Iqch IQ domain-containing protein H in Mus musculus [Q9D2K4]

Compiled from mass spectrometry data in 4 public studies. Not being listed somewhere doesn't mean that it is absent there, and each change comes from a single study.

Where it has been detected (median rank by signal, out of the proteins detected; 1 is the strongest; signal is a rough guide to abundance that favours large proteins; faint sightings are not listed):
- iKras PDAC cells	#2500 of 5100 (1 study)
- nucleus pulposus	#2300 of 4300 (1 study)
- round spermatids	#4800 of 7000 (1 study)

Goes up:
- imiquimod with vehicle gel vs vehicle gel only [back skin of adult mice]: 2.5-fold (n=6)

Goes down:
- cligosiban vs vehicle gel, both with imiquimod [back skin of adult mice]: 2-fold (n=6)